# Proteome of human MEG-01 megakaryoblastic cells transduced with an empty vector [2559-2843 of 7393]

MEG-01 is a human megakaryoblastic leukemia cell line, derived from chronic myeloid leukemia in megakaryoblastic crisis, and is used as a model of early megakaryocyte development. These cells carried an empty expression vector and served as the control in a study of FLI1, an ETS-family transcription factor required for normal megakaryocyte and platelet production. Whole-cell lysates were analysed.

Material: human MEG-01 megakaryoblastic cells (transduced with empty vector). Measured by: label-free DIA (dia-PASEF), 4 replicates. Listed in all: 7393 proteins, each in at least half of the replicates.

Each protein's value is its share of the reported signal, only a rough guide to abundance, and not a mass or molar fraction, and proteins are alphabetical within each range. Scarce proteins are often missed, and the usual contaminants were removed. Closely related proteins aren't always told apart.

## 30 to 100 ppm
Angio-associated migratory cell protein (AAMP); Alanine--tRNA ligase, mitochondrial (AARS2); Alpha-aminoadipic semialdehyde synthase, mitochondrial (AASS); Palmitoyl-protein thioesterase ABHD10, mitochondrial (ABHD10); Protein argonaute-2 (AGO2); 1-acyl-sn-glycerol-3-phosphate acyltransferase alpha (AGPAT1); A-kinase anchor protein 8-like (AKAP8L); Aflatoxin B1 aldehyde reductase member 2 (AKR7A2); Alpha-1,2-mannosyltransferase ALG9 (ALG9); Anaphase-promoting complex subunit 1 (ANAPC1); Anaphase-promoting complex subunit 7 (ANAPC7); AP-1 complex subunit sigma-1A (AP1S1); AP-2 complex subunit alpha-2 (AP2A2).
AP-3 complex subunit delta-1 (AP3D1); Arf-GAP with Rho-GAP domain, ANK repeat and PH domain-containing protein 1 (ARAP1); ADP-ribosylation factor GTPase-activating protein 1 (ARFGAP1); Argininosuccinate lyase (ASL); Outer mitochondrial transmembrane helix translocase (ATAD1); ATP synthase mitochondrial F1 complex assembly factor 1 (ATPAF1); Ataxin-2 (ATXN2); Breakpoint cluster region protein (BCR); Mitochondrial chaperone BCS1 (BCS1L); Bromodomain-containing protein 3 (BRD3); Probable cysteine--tRNA ligase, mitochondrial (CARS2); Core-binding factor subunit beta (CBFB); Coiled-coil domain-containing protein 43 (CCDC43).
Coiled-coil domain-containing protein 9 (CCDC9); Chitinase domain-containing protein 1 (CHID1); Charged multivesicular body protein 1a (CHMP1A); Charged multivesicular body protein 6 (CHMP6); Charged multivesicular body protein 7 (CHMP7); Cytosolic iron-sulfur assembly component 2A (CIAO2A); Protein CIP2A (CIP2A); CLIP-associating protein 2 (CLASP2); Ceroid-lipofuscinosis neuronal protein 6 (CLN6); Polyribonucleotide 5'-hydroxyl-kinase Clp1 (CLP1); C-Maf-inducing protein (CMIP); Cap-specific mRNA (nucleoside-2'-O-)-methyltransferase 1 (CMTR1); Atypical kinase COQ8A, mitochondrial (COQ8A).
Ubiquinone biosynthesis protein COQ9, mitochondrial (COQ9); Cytochrome c oxidase subunit 7B, mitochondrial (COX7B); Cleavage and polyadenylation specificity factor subunit 2 (CPSF2); Cellular retinoic acid-binding protein 1 (CRABP1); Cleavage stimulation factor subunit 1 (CSTF1); Cleavage stimulation factor subunit 2 tau variant (CSTF2T); Procathepsin L (CTSL); Cullin-5 (CUL5); Protein CUSTOS (CUSTOS); Spliceosome-associated protein CWC27 homolog (CWC27); DDB1- and CUL4-associated factor 7 (DCAF7); ATP-dependent RNA helicase DDX50 (DDX50); ATP-dependent RNA helicase DDX51 (DDX51).
DNA fragmentation factor subunit alpha (DFFA); Dehydrogenase/reductase SDR family member 7 (DHRS7); DnaJ homolog subfamily B member 6 (DNAJB6); Zinc finger protein ubi-d4 (DPF2); Endothelin-converting enzyme 1 (ECE1); Elongation factor-like GTPase 1 (EFL1); Etoposide-induced protein 2.4 homolog (EI24); Eukaryotic translation initiation factor 4E type 2 (EIF4E2); RNA polymerase II elongation factor ELL (ELL); ER membrane protein complex subunit 4 (EMC4); Enolase-phosphatase E1 (ENOPH1); ERI1 exoribonuclease 3 (ERI3); Endothelial cell-selective adhesion molecule (ESAM).
Extended synaptotagmin-2 (ESYT2); Transcription factor ETV6 (ETV6); Exosome complex component CSL4 (EXOSC1); Oxaloacetate tautomerase FAHD2A, mitochondrial (FAHD2A); rRNA-processing protein FCF1 homolog (FCF1); Protein FMC1 homolog (FMC1); Formin-like protein 3 (FMNL3/FMNL2); GA-binding protein alpha chain (GABPA); N-acetylgalactosamine kinase (GALK2); Polypeptide N-acetylgalactosaminyltransferase 1 (GALNT1); Polypeptide N-acetylgalactosaminyltransferase 2 (GALNT2); Erythroid transcription factor (GATA1); Transcriptional repressor p66-beta (GATAD2B).
Guanylate-binding protein 4 (GBP4); Grancalcin (GCA); Growth hormone-inducible transmembrane protein (GHITM); Beta-galactosidase (GLB1); Guanine nucleotide-binding protein subunit alpha-14 (GNA14/GNA11/GNAQ); Guanine nucleotide-binding protein subunit beta-4 (GNB4); EKC/KEOPS complex subunit GON7 (GON7); Golgi SNAP receptor complex member 2 (GOSR2); G-patch domain and KOW motifs-containing protein (GPKOW); General transcription factor IIH subunit 2 (GTF2H2/GTF2H2C); General transcription factor 3C polypeptide 4 (GTF3C4); Very-long-chain (3R)-3-hydroxyacyl-CoA dehydratase 3 (HACD3); Holocytochrome c-type synthase (HCCS).
5'-deoxynucleotidase HDDC2 (HDDC2); Haloacid dehalogenase-like hydrolase domain-containing 5 (HDHD5); Porphobilinogen deaminase (HMBS); Serine protease HTRA2, mitochondrial (HTRA2); Huntingtin-interacting protein K (HYPK); Interferon-related developmental regulator 2 (IFRD2); Intraflagellar transport protein 25 homolog (IFT25); Immunoglobulin-binding protein 1 (IGBP1); Inner centromere protein (INCENP); Ras GTPase-activating-like protein IQGAP2 (IQGAP2); Interleukin-1 receptor-associated kinase 1 (IRAK1); Interferon regulatory factor 3 (IRF3); Pre-mRNA-splicing factor ISY1 homolog (ISY1).
Integrin alpha-4 (ITGA4); Lysine-specific demethylase 3B (KDM3B); Kinesin light chain 4 (KLC4); L-2-hydroxyglutarate dehydrogenase, mitochondrial (L2HGDH); Endoribonuclease LACTB2 (LACTB2); Laminin subunit gamma-1 (LAMC1); La-related protein 4B (LARP4B); Lysocardiolipin acyltransferase 1 (LCLAT1); RNA polymerase-associated protein LEO1 (LEO1); E3 ubiquitin-protein ligase listerin (LTN1); Latexin (LXN); Microtubule-associated protein 1 light chain 3 beta 2 (MAP1LC3B2/MAP1LC3B); Mitogen-activated protein kinase kinase kinase kinase 4 (MAP4K4).
MAP kinase-activated protein kinase 5 (MAPKAPK5); Methyl-CpG-binding domain protein 3 (MBD3); Mediator of RNA polymerase II transcription subunit 14 (MED14); 7SK snRNA methylphosphate capping enzyme (MEPCE); Methionine aminopeptidase 2 (METAP2); RNA N(6)-adenosine-methyltransferase METTL16 (METTL16); Corrinoid adenosyltransferase MMAB (MMAB); Large ribosomal subunit protein uL18m (MRPL18); Large ribosomal subunit protein uL24m (MRPL24); Large ribosomal subunit protein bL27m (MRPL27); Large ribosomal subunit protein mL44 (MRPL44); Large ribosomal subunit protein mL48 (MRPL48); Small ribosomal subunit protein uS3m (MRPS24).
Ribosome-recycling factor, mitochondrial (MRRF); RNA-binding protein Musashi homolog 2 (MSI2); NADH-ubiquinone oxidoreductase chain 1 (MT-ND1); NADH-ubiquinone oxidoreductase chain 2 (MT-ND2); Mitochondrial fission process protein 1 (MTFP1); Translation initiation factor IF-2, mitochondrial (MTIF2); Serine/threonine-protein kinase mTOR (MTOR); NAD kinase 2, mitochondrial (NADK2); Nucleosome assembly protein 1-like 5 (NAP1L5); Neuron navigator 1 (NAV1); NADH dehydrogenase [ubiquinone] 1 alpha subcomplex subunit 11 (NDUFA11); NADH dehydrogenase [ubiquinone] 1 beta subcomplex subunit 11, mitochondrial (NDUFB11); NADH dehydrogenase [ubiquinone] 1 subunit C2 (NDUFC2).
NFU1 iron-sulfur cluster scaffold homolog, mitochondrial (NFU1); Peptide-N(4)-(N-acetyl-beta-glucosaminyl)asparagine amidase (NGLY1); Protein Niban 1 (NIBAN1); NPC intracellular cholesterol transporter 1 (NPC1); tRNA (cytosine(72)-C(5))-methyltransferase NSUN6 (NSUN6); Cytosolic 5'-nucleotidase 3A (NT5C3A); 5'-nucleotidase domain-containing protein 1 (NT5DC1); Cancer-related nucleoside-triphosphatase (NTPCR); Nucleoporin Nup37 (NUP37); Origin recognition complex subunit 4 (ORC4); Deubiquitinase OTUD6B (OTUD6B); Polyadenylate-binding protein-interacting protein 1 (PAIP1); PALM2-AKAP2 fusion protein (PALM2AKAP2).
Mitochondrial import inner membrane translocase subunit TIM16 (PAM16); Poly(A) polymerase alpha (PAPOLA); PDZ and LIM domain protein 7 (PDLIM7); Sister chromatid cohesion protein PDS5 homolog B (PDS5B); Pyridoxal kinase (PDXK); Peroxisomal membrane protein 11B (PEX11B); Peroxisomal membrane protein PEX14 (PEX14); Profilin-2 (PFN2); Polyhomeotic-like protein 2 (PHC2); Pyruvate kinase PKLR (PKLR); 1-phosphatidylinositol 4,5-bisphosphate phosphodiesterase beta-3 (PLCB3); Plastin-1 (PLS1); GDP-fucose protein O-fucosyltransferase 1 (POFUT1).
DNA-directed RNA polymerase I subunit RPA2 (POLR1B); DNA-directed RNA polymerase I subunit RPA43 (POLR1F); DNA-directed RNA polymerase III subunit RPC4 (POLR3D); Peptidyl-prolyl cis-trans isomerase-like 3 (PPIL3); Peptidyl-prolyl cis-trans isomerase-like 4 (PPIL4); E3 ubiquitin-protein ligase PPP1R11 (PPP1R11); Phostensin (PPP1R18); Serine/threonine-protein phosphatase 4 regulatory subunit 1 (PPP4R1); Serine/threonine-protein phosphatase 6 regulatory subunit 1 (PPP6R1); Lysosomal thioesterase PPT2 (PPT2); cAMP-dependent protein kinase type II-alpha regulatory subunit (PRKAR2A); Serine/threonine-protein kinase PRP4 homolog (PRP4K); Phosphoribosyl pyrophosphate synthase-associated protein 1 (PRPSAP1).
Protein PRRC1 (PRRC1); Protein PRRC2A (PRRC2A); Proteasome assembly chaperone 3 (PSMG3); Proline-serine-threonine phosphatase-interacting protein 2 (PSTPIP2); Tyrosine-protein phosphatase non-receptor type 11 (PTPN11); Tyrosine-protein phosphatase non-receptor type 2 (PTPN2); Pumilio homolog 1 (PUM1); Pyrroline-5-carboxylate reductase 3 (PYCR3); Glycogen phosphorylase, liver form (PYGL); Rab3 GTPase-activating protein catalytic subunit (RAB3GAP1); Rab3 GTPase-activating protein non-catalytic subunit (RAB3GAP2); Ras-related protein Rab-5A (RAB5A); Ras-related protein Rab-5B (RAB5B).
Rab GTPase-binding effector protein 1 (RABEP1); RNA guanine-N7 methyltransferase activating subunit (RAMAC); RAS protein activator like-3 (RASAL3); Retinoblastoma-binding protein 5 (RBBP5); RNA-binding protein 5 (RBM5); Reticulocalbin-2 (RCN2); REST corepressor 1 (RCOR1); Radixin (RDX); Transcription factor p65 (RELA); Riboflavin kinase (RFK); Mitochondrial Rho GTPase 2 (RHOT2); Chaperone Ric-8A (RIC8A); Ribosomal oxygenase 1 (RIOX1).
Regulator of microtubule dynamics protein 1 (RMDN1); Ribosome production factor 1 (RPF1); Ribonuclease P protein subunit p38 (RPP38); Regulatory-associated protein of mTOR (RPTOR); Ribosomal RNA-processing protein 7 homolog A (RRP7A); Remodeling and spacing factor 1 (RSF1); NAD(P)H oxidoreductase RTN4IP1, mitochondrial (RTN4IP1); Protein S100-A10 (S100A10); Protein SAAL1 (SAAL1); Protein strawberry notch homolog 1 (SBNO1); Secretory carrier-associated membrane protein 2 (SCAMP2); Protein SCO1 homolog, mitochondrial (SCO1); Protein SDA1 homolog (SDAD1).
Succinate dehydrogenase cytochrome b560 subunit, mitochondrial (SDHC); Succinate dehydrogenase [ubiquinone] cytochrome b small subunit, mitochondrial (SDHD); Protein transport protein Sec23A (SEC23A); Septin-6 (SEPTIN6); Septin-8 (SEPTIN8); Serpin B8 (SERPINB8); Endophilin-A2 (SH3GL1); Electrogenic aspartate/glutamate antiporter SLC25A12, mitochondrial (SLC25A12); Mitochondrial ornithine transporter 1 (SLC25A15); Long-chain fatty acid transport protein 2 (SLC27A2); Survival motor neuron protein (SMN1); SNARE-associated protein Snapin (SNAPIN); Vacuolar-sorting protein SNF8 (SNF8).
U4/U6.U5 small nuclear ribonucleoprotein 27 kDa protein (SNRNP27); C-Jun-amino-terminal kinase-interacting protein 4 (SPAG9); Spartin (SPART); Sepiapterin reductase (SPR); Spectrin alpha chain, non-erythrocytic 1 (SPTAN1); Cohesin subunit SA-2 (STAG2); Signal transducer and activator of transcription 6 (STAT6); Double-stranded RNA-binding protein Staufen homolog 1 (STAU1); Striatin (STRN); Syntaxin-8 (STX8); TGF-beta-activated kinase 1 and MAP3K7-binding protein 1 (TAB1); T-cell acute lymphocytic leukemia protein 1 (TAL1); TBC1 domain family member 15 (TBC1D15).
Tubulin-specific chaperone C (TBCC); Serine/threonine-protein kinase TBK1 (TBK1); Poly(A) RNA polymerase GLD2 (TENT2); Alpha-globin transcription factor CP2 (TFCP2); Thymidine kinase, cytosolic (TK1); Transmembrane protein 11, mitochondrial (TMEM11); Transmembrane protein 201 (TMEM201); Transmembrane protein 205 (TMEM205); Transmembrane protein 214 (TMEM214); Thiopurine S-methyltransferase (TPMT); EKC/KEOPS complex subunit TPRKB (TPRKB); Targeting protein for Xklp2 (TPX2); TraB domain-containing protein (TRABD).
Thiosulfate sulfurtransferase (TST); TELO2-interacting protein 2 (TTI2); Alpha-taxilin (TXLNA); Thioredoxin domain-containing protein 9 (TXNDC9); Ubiquitin-associated protein 2 (UBAP2); Ubiquitin conjugation factor E4 A (UBE4A); Ubiquitin-like protein 4A (UBL4A); Serine/threonine-protein kinase ULK3 (ULK3); Ubiquinol-cytochrome c reductase complex assembly factor 2 (UQCC2); Nucleolar pre-ribosomal-associated protein 1 (URB1); Ubiquitin carboxyl-terminal hydrolase 8 (USP8); U3 small nucleolar RNA-associated protein 25 homolog (UTP25); Vesicle-associated membrane protein 7 (VAMP7).
Protein virilizer homolog (VIRMA); Vacuolar protein sorting-associated protein 11 homolog (VPS11); Vacuolar protein sorting-associated protein 28 homolog (VPS28); Vacuolar protein sorting-associated protein 53 homolog (VPS53); Serine/threonine-protein kinase VRK3 (VRK3); Actin-binding protein WASF2 (WASF2); WASH complex subunit 5 (WASHC5); WD repeat and FYVE domain-containing protein 3 (WDFY3); WD repeat-containing protein 48 (WDR48); Pre-mRNA-splicing regulator WTAP (WTAP); Protrudin (ZFYVE27); Zinc finger matrin-type protein 2 (ZMAT2).